**GBA1 knockout versus wild-type human iPSC-derived microglia: glucosylceramides and glucosylsphingosine**

GBA1 encodes glucocerebrosidase (GCase), the lysosomal enzyme that breaks down glucosylceramide and glucosylsphingosine. Loss of the enzyme causes Gaucher disease, and GBA1 variants are the most common genetic risk factor for Parkinson's disease. Here iPSC-derived microglia-like cells lacking GBA1 were compared with wild-type cells using a targeted assay for these glycosphingolipids.

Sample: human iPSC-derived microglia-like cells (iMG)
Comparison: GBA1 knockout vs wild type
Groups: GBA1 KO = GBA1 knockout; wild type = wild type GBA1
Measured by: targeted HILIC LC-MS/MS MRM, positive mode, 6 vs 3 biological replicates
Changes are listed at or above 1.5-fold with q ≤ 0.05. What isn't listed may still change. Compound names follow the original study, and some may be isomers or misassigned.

Of 11 compounds compared, 2 were higher and none lower in “GBA1 KO” than in “wild type”.

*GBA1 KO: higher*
Glucosylsphingosine: 190-fold, 6/6 agree
GlcCer 18:2;O2/22:0: 3.5-fold, 6/6 agree

Glucosylsphingosine, the deacylated form of glucosylceramide that builds up when GCase is missing, rises far more than any other lipid measured, which is the hallmark of GCase deficiency. One glucosylceramide species, GlcCer 18:2;O2/22:0, also rises. The panel covers only hexosylceramides and glucosylsphingosine.